# Homo sapiens ACMSD – 2-amino-3-carboxymuconate-6-semialdehyde decarboxylase

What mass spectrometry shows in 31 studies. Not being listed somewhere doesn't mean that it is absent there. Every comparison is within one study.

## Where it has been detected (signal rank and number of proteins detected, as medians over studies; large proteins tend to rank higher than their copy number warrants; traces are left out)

* kidney tubulointerstitium | no. 2100 of 6800 (1 study)
* primary hepatocytes | no. 1900 of 5400 (2 studies, 1900 to 2000)
* hepatocyte spheroids | no. 1800 of 3400 (2 studies, 1500 to 2100)
* kidney cortex | no. 2200 of 4600 (2 studies, 1600 to 2700)
* hepatocytes | no. 2100 of 4300 (6 studies, 1400 to 3100)
* kidney | no. 2200 of 3900 (3 studies, 1400 to 2600)
* liver | no. 2500 of 4900 (14 studies, middle half 2200 to 2800)

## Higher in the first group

* bleomycin (60 ug/mL, 72 h) vs DMSO control — human A549 lung adenocarcinoma cells — 1.8x (n=5)
* gefitinib-resistant HCC827/GR vs parental HCC827 — human HCC827 lung adenocarcinoma cells — quantified only in GR resistant (n=3)
* serum-free substitute vs fetal bovine serum at seeding, 2 weeks culture — 3D spheroids of primary human hepatocytes — 2.1x (n=4)

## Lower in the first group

* hepatocellular carcinoma tumor vs adjacent non-tumor tissue — liver tissue from patients with hepatocellular carcinoma — 7x (n=124)
* hepatocellular carcinoma tumor vs matched adjacent non-tumor tissue — liver tissue of hepatocellular carcinoma patients — 3.8x (n=8)
* lymphocyte-rich hepatocellular carcinoma vs adjacent normal tissue — formalin-fixed paraffin-embedded liver tissue from patients with hepatocellular carcinoma — 1.7x (n=13)
* IFN-γ (48 h) vs no IFN-γ, both with PTP4A1 siRNA — human NCI-H1944 lung adenocarcinoma cells — 1.5x (n=3)